**Oryza sativa Os05g0566900 protein (Os05g0566900)**

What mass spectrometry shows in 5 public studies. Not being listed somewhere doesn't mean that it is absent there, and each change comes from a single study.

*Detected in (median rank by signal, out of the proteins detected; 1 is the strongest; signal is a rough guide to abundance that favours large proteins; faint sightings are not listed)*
cultured cells	rank 470 of 1900 (1 study)
seed	rank 1800 of 6000 (1 study)
leaf	rank 2300 of 7500 (3 studies, 1800 to 3400)
seedling	rank 2200 of 4200 (1 study)